Caenorhabditis elegans Putative serine protease K12H4.7 (K12H4.7) [P34528]

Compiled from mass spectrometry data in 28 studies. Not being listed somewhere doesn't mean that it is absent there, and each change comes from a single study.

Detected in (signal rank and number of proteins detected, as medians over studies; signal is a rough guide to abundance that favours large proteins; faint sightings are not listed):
- intestine — rank 210 of 2100 (1 study)
- larva — rank 420 of 3300 (1 study)
- young adult — rank 430 of 3000 (4 studies, 410 to 1700)
- L4 larva — rank 530 of 3800 (2 studies, 240 to 820)
- whole animal — rank 590 of 4700 (4 studies, 560 to 770)
- whole body — rank 640 of 5100 (9 studies, middle half 400 to 750)
- gravid adult — rank 680 of 3400 (1 study)
- whole organism — rank 780 of 3800 (7 studies, 350 to 1500)
- adult worm — rank 860 of 2100 (1 study)
- gonad — rank 1300 of 2500 (1 study)

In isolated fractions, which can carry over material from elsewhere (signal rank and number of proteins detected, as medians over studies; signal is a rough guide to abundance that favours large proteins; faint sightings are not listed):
- L4 larva, mitochondria — rank 980 of 5900 (1 study)

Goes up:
- L3 larvae (exiting dauer) vs dauer larvae, in whole daf-2(e1370) mutant Caenorhabditis elegans larvae: 340-fold (n=3)

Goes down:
- adult day 10 vs adult day 1, in single whole adult Caenorhabditis elegans worms: 11-fold (n=10)
- adult day 10 vs adult day 5, in single whole adult Caenorhabditis elegans worms: 14-fold (n=10)
- ufd-3 mutant vs wild type, in whole Caenorhabditis elegans worms: 1.7-fold (n=3)
- day 15 vs day 1 of adulthood, wild type, in whole adult C. elegans worms: 5-fold (n=4)
- adult day 12 vs adult day 2, both control RNAi, in whole adult Caenorhabditis elegans worms fed E. coli HT115: 4.6-fold (n=5)
- 200 µg/mL silica nanoparticles vs water mock control, in whole 4-day-old adult Caenorhabditis elegans EG1285 unc-47p::GFP GABAergic reporter worms: 2.9-fold (n=6)
- cisplatin (300 ug/ml, 6 h) vs untreated, in sek-1 mutants, in 1-day-old adult Caenorhabditis elegans sek-1 mutant worms: 2.2-fold (n=4)

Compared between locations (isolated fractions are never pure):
- gonad vs intestine, single-worm tissue, in Caenorhabditis elegans: 13-fold lower (n=6)
- gonad vs intestine, tissue pooled from five worms, in Caenorhabditis elegans: 21-fold lower (n=4)
- gonad vs intestine, in Caenorhabditis elegans: 15-fold lower (n=3)